## TBCB – Tubulin-binding cofactor B, Drosophila melanogaster

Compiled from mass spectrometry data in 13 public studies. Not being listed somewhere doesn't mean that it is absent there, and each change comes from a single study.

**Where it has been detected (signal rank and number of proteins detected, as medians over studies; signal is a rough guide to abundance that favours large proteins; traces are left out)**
S2R+ cells; #600 of 4200 (1 study)
testis; #1000 of 5700 (1 study)
S2 cells (Drosophila melanogaster with Cricket paralysis virus); #520 of 1400 (1 study)
S2 cells; #530 of 1400 (1 study)
prepupa; #1800 of 6900 (1 study)
embryo; #1100 of 1600 (1 study)
larva; #2300 of 5100 (2 studies, 2000 to 2500)
head; #2400 of 5300 (3 studies, 2000 to 2700)

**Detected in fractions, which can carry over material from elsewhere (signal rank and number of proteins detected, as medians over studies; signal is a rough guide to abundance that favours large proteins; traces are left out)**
L2-4 cells, cytoplasm; #420 of 3300 (1 study)
L2-4 cells, membranes; #680 of 3900 (1 study)

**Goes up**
dissected guts of adult female Drosophila melanogaster; P. entomophila infection (16 h) vs uninfected: 1.6× (n=5)
wing imaginal discs of third-instar larvae of Drosophila melanogaster; additional heterozygous Xrp1 M2-73 mutation vs RpS3 heterozygous mutant alone: 1.6× (n=3)

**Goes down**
wing imaginal discs of third-instar larvae of Drosophila melanogaster; RpS3 heterozygous mutant vs wild type: 1.8× (n=3)

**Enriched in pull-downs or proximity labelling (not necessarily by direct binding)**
NeutrAvidin pull-downs of biotinylated proteins from fat body of Drosophila melanogaster larvae 6 h after wing imaginal disc ablation; cytosolic V5-TurboID vs lacZ without TurboID: quantified only in cytosolic V5-TurboID (n=3)